# BMAL1 chromatin immunoprecipitation versus IgG control in mouse lung at ZT4

Lungs from C57BL/6N mice were collected at ZT4 and crosslinked with formaldehyde. Sheared nuclear chromatin was then immunoprecipitated with an anti-BMAL1 antibody or with non-specific IgG. BMAL1 and CLOCK form the heterodimeric transcription factor at the core of the circadian clock, and the lung is one of the organs with the most rhythmic transcripts after the liver.

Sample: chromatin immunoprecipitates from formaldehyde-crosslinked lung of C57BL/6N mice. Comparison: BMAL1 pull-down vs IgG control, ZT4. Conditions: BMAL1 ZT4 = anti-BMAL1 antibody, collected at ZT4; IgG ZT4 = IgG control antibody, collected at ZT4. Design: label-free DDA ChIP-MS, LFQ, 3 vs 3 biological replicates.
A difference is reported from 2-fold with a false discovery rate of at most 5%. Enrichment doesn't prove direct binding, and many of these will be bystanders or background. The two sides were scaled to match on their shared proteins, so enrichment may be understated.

Of 1604 proteins compared, 107 were enriched.

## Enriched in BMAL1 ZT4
* Junctional cadherin 5-associated protein (Jcad) [Q5DTX6]: 17×, 3/3 agree
* Liprin-beta-1 (Ppfibp1) [Q8C8U0]: 13×, 3/3 agree
* Eukaryotic translation initiation factor 3 subunit L (Eif3l) [Q8QZY1]: 8.7×, 3/3 agree
* Cyclin-dependent kinase 13 (Cdk13) [Q69ZA1]: 7.8×, 3/3 agree
* Myocardial zonula adherens protein (Myzap) [Q3UIJ9]: 7.3×, 3/3 agree
* Non-POU domain-containing octamer-binding protein (Nono) [Q99K48]: 6.8×, 3/3 agree
* DAZ-associated protein 1 (Dazap1) [Q9JII5]: 6.4×, 3/3 agree
* Paraspeckle component 1 (Pspc1) [Q8R326]: 5.9×, 3/3 agree
* RNA-binding protein 14 (Rbm14) [Q8C2Q3]: 5.7×, 3/3 agree
* A-kinase anchor protein 8 (Akap8) [Q9DBR0]: 5.7×, 3/3 agree
* Delta-1-pyrroline-5-carboxylate dehydrogenase, mitochondrial (Aldh4a1) [Q8CHT0]: 5.6×, 2/2 agree
* Microfibrillar-associated protein 5 (Mfap5) [Q9QZJ6]: 5.2×, 3/3 agree
* Periplakin (Ppl) [Q9R269]: 5.2×, 3/3 agree
* Small ribosomal subunit protein uS19 (Rps15) [P62843]: 5.2×, 3/3 agree
* Thrombospondin-1 (Thbs1) [P35441]: 4.6×, 3/3 agree
* Splicing factor, proline- and glutamine-rich (Sfpq) [Q8VIJ6]: 4.4×, 3/3 agree
* Sickle tail protein (Skt) [A2AQ25]: 4.3×, 3/3 agree
* Probable ATP-dependent RNA helicase DDX6 (Ddx6) [P54823]: 4.1×, 3/3 agree
* Plastin-3 (Pls3) [Q99K51]: 3.8×, 3/3 agree
* SUMO-activating enzyme subunit 2 (Uba2) [Q9Z1F9]: 3.6×, 2/2 agree
* LIM domain only 7 (Lmo7) [E9PYF4]: 3.5×, 3/3 agree
* AHNAK nucleoprotein (Ahnak) [E9Q616]: 3.5×, 3/3 agree
* Cytoskeleton-associated protein 5 (Ckap5) [A2AGT5]: 3.4×, 3/3 agree
* Endothelial cell-selective adhesion molecule (Esam) [Q925F2]: 3.1×, 3/3 agree
* Matrin-3 (Matr3) [Q8K310]: 3.1×, 3/3 agree
* Polypyrimidine tract-binding protein 3 (Ptbp3) [Q8BHD7]: 3.1×, 3/3 agree
* LIM and calponin homology domains-containing protein 1 (Limch1) [Q3UH68]: 3.1×, 3/3 agree
* Fibrillin-1 (Fbn1) [Q61554]: 3.1×, 3/3 agree
* Ankycorbin (Rai14) [Q9EP71]: 3×, 3/3 agree
* S1 RNA-binding domain-containing protein 1 (Srbd1) [Q497V5]: 3×, 2/2 agree
* Ig kappa chain V-VI region J539 (Igkv4-86) [P01679]: 3×, 2/2 agree
* Membrane-associated guanylate kinase, WW and PDZ domain-containing protein 3 (Magi3) [Q9EQJ9]: 2.9×, 3/3 agree
* WASH complex subunit 4 (Washc4) [Q3UMB9]: 2.9×, 2/2 agree
* RNA-binding protein FUS (Fus) [P56959]: 2.8×, 3/3 agree
* FERM, ARHGEF and pleckstrin domain-containing protein 1 (Farp1) [F8VPU2]: 2.8×, 3/3 agree
* Peroxiredoxin-4 (Prdx4) [O08807]: 2.8×, 3/3 agree
* YLP motif-containing protein 1 (Ylpm1) [Q9R0I7]: 2.7×, 3/3 agree
* Plakophilin-2 (Pkp2) [Q9CQ73]: 2.7×, 3/3 agree
* Heterogeneous nuclear ribonucleoprotein A0 (Hnrnpa0) [Q9CX86]: 2.7×, 3/3 agree
* Histone deacetylase complex subunit SAP18 (Sap18) [O55128]: 2.7×, 3/3 agree
* Transforming growth factor beta-1-induced transcript 1 protein (Tgfb1i1) [Q62219]: 2.6×, 3/3 agree
* Tight junction protein 2 (Tjp2) [Q9Z0U1]: 2.6×, 3/3 agree
* Far upstream element (FUSE) binding protein 3 (Fubp3) [A2AJ72]: 2.6×, 3/3 agree
* KH domain-containing, RNA-binding, signal transduction-associated protein 1 (Khdrbs1) [Q60749]: 2.6×, 3/3 agree
* Retinoic acid-induced protein 3 (Gprc5a) [Q8BHL4]: 2.5×, 3/3 agree
* MICOS complex subunit Mic27 (Apool) [Q78IK4]: 2.5×, 2/2 agree
* PALM2-AKAP2 fusion protein (Pakap) [O54931]: 2.5×, 3/3 agree
* Utrophin (Utrn) [E9Q6R7]: 2.5×, 3/3 agree
* Glycerol-3-phosphate dehydrogenase, mitochondrial (Gpd2) [Q64521]: 2.5×, 3/3 agree
* Ezrin (Ezr) [P26040]: 2.5×, 3/3 agree
* Claudin-18 (Cldn18) [P56857]: 2.5×, 2/2 agree
* Moesin (Msn) [P26041]: 2.5×, 3/3 agree
* Heterogeneous nuclear ribonucleoprotein M (Hnrnpm) [Q9D0E1]: 2.4×, 3/3 agree
* Afadin (Afdn) [Q9QZQ1]: 2.4×, 3/3 agree
* Band 4.1-like protein 5 (Epb41l5) [Q8BGS1]: 2.4×, 3/3 agree
* 1,4-alpha-glucan-branching enzyme (Gbe1) [Q9D6Y9]: 2.4×, 3/3 agree
* Myosin phosphatase Rho-interacting protein (Mprip) [Q5SWZ5]: 2.4×, 3/3 agree
* Sodium/potassium-transporting ATPase subunit beta-1 (Atp1b1) [P14094]: 2.4×, 2/2 agree
* Zona occludens protein 1 (Tjp1) [B9EHJ3]: 2.3×, 3/3 agree
* Chloride intracellular channel protein 5 (Clic5) [Q8BXK9]: 2.3×, 3/3 agree
* Catenin delta-1 (Ctnnd1) [P30999]: 2.3×, 3/3 agree
* Cadherin-5 (Cdh5) [P55284]: 2.3×, 3/3 agree
* Heterogeneous nuclear ribonucleoprotein H3 (Hnrnph3) [D3Z3N4]: 2.3×, 3/3 agree
* Myosin-14 (Myh14) [Q6URW6]: 2.3×, 3/3 agree
* RNA-binding protein EWS (Ewsr1) [Q61545]: 2.3×, 3/3 agree
* Latent-transforming growth factor beta-binding protein 3 (Ltbp3) [Q61810]: 2.3×, 2/2 agree
* Heterogeneous nuclear ribonucleoprotein A1 (Hnrnpa1) [P49312]: 2.2×, 3/3 agree
* Heterogeneous nuclear ribonucleoprotein A/B (Hnrnpab) [Q99020]: 2.2×, 3/3 agree
* Myelin expression factor 2 (Myef2) [Q8C854]: 2.2×, 3/3 agree
* Catenin alpha-1 (Ctnna1) [P26231]: 2.2×, 3/3 agree
* RNA binding motif protein, X-linked-like-1 (Rbmxl1) [Q91VM5]: 2.2×, 3/3 agree
* TAF15 RNA polymerase II, TATA box binding protein (TBP)-associated factor (Taf15) [Q8BQ46]: 2.2×, 3/3 agree
* Microfibrillar-associated protein 2 (Mfap2) [P55002]: 2.2×, 3/3 agree
* Probable ATP-dependent RNA helicase DDX5 (Ddx5) [Q61656]: 2.2×, 3/3 agree
* Junction plakoglobin (Jup) [Q02257]: 2.1×, 3/3 agree
* Cingulin-like protein 1 (Cgnl1) [Q6AW69]: 2.1×, 3/3 agree
* TAR DNA-binding protein 43 (Tardbp) [Q921F2]: 2.1×, 3/3 agree
* Heterogeneous nuclear ribonucleoprotein H (Hnrnph1) [O35737]: 2.1×, 3/3 agree
* Large ribosomal subunit protein uL15 (Rpl27a) [P14115]: 2×, 3/3 agree
* Cdc42-interacting protein 4 (Trip10) [Q8CJ53]: 2×, 3/3 agree
* Pleckstrin homology-like domain family B member 1 (Phldb1) [Q6PDH0]: 2×, 3/3 agree
* Probable ATP-dependent RNA helicase DDX17 (Ddx17) [Q501J6]: 2×, 3/3 agree
* Rho-associated protein kinase 1 (Rock1) [P70335]: 2×, 3/3 agree
* Cadherin-1 (Cdh1) [P09803]: 2×, 3/3 agree
* Pyrroline-5-carboxylate reductase 2 (Pycr2/Pycr1) [Q922Q4]: 2×, 3/3 agree

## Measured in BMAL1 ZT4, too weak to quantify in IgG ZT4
* Ubiquitin-like FUBI-ribosomal protein eS30 fusion protein (Fau) [P62862]: 3/3 replicates
* Basic helix-loop-helix ARNT-like protein 1 (Bmal1) [Q9WTL8]: 3/3 replicates
* Pleckstrin homology-like domain family B member 2 (Phldb2) [Q8K1N2]: 3/3 replicates
* Circadian locomoter output cycles protein kaput (Clock) [O08785]: 3/3 replicates
* ELKS/Rab6-interacting/CAST family member 1 (Erc1) [Q99MI1]: 3/3 replicates
* Neutral alpha-glucosidase AB (Ganab) [Q8BHN3]: 3/3 replicates
* ADP-ribosylation factor 4 (Arf4) [P61750]: 3/3 replicates
* Acidic leucine-rich nuclear phosphoprotein 32 family member B (Anp32b) [Q9EST5]: 3/3 replicates
* Decreased expression in renal and prostate cancer protein (Derpc) [P0CG14]: 3/3 replicates
* Specifically androgen-regulated gene protein (Sarg) [Q8BI29]: 3/3 replicates
* Aminopeptidase N (Anpep) [P97449]: 3/3 replicates
* Translationally-controlled tumor protein (Tpt1) [P63028]: 3/3 replicates
* InaD-like protein (Patj) [Q63ZW7]: 3/3 replicates
* Forkhead box protein F2 (Foxf2/Foxf1/Foxl2) [O54743]: 3/3 replicates
* Partitioning defective 3 homolog (Pard3) [Q99NH2]: 3/3 replicates
* Neuronal PAS domain-containing protein 2 (Npas2) [P97460]: 3/3 replicates
* Epsin-2 (Epn2) [Q8CHU3]: 3/3 replicates
* Charged multivesicular body protein 2a (Chmp2a) [Q9DB34]: 3/3 replicates
* Protein kinase C and casein kinase II substrate protein 3 (Pacsin3) [Q99JB8]: 3/3 replicates
* WASH complex subunit 2 (Washc2) [Q6PGL7]: 3/3 replicates
* Uveal autoantigen with coiled-coil domains and ankyrin repeats (Uaca) [Q8CGB3]: 3/3 replicates
* NADH dehydrogenase [ubiquinone] iron-sulfur protein 3, mitochondrial (Ndufs3) [Q9DCT2]: 3/3 replicates

BMAL1 and CLOCK were detected only in the BMAL1 pull-downs, alongside paraspeckle and RNA-binding proteins (NONO, SFPQ, PSPC1, RBM14, DAZAP1). The cornified-envelope and plakin-family proteins sciellin and envoplakin rank highest, and periplakin is also enriched. They are typical of stratified epithelia and could reflect airway tissue or cross-reactivity of the antibody rather than clock partners.